== rpt1, 26S proteasome regulatory subunit 7 homolog in Schizosaccharomyces pombe ==

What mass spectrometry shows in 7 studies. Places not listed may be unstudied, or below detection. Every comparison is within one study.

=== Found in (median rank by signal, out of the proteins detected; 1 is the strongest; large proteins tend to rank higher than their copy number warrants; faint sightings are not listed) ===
cultured cells — rank 380 of 1800 (4 studies, 280 to 490)

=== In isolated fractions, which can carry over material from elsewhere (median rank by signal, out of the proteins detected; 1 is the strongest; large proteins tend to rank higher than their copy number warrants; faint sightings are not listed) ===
cultured cells, culture medium — rank 380 of 2800 (1 study)

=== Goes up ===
thiamine (4 h, slp1 repression) vs 0 h [fission yeast p41-nmt1:slp1 cells grown in EMM]: 1.6× (n=4)
thiamine (5 h, slp1 repression) vs 0 h [fission yeast p41-nmt1:slp1 cells grown in EMM]: 1.7× (n=4)
thiamine (6 h, slp1 repression) vs 0 h [fission yeast p41-nmt1:slp1 cells grown in EMM]: 1.8× (n=4)

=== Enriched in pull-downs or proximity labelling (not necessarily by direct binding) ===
Ino80-3HA pull-down vs untagged control [anti-HA pull-downs from fission yeast cells]: 2.3× (n=3)
Epe1ΔN150-GFP pull-down vs untagged control [anti-GFP pull-downs from Schizosaccharomyces pombe cells]: 4× (n=3)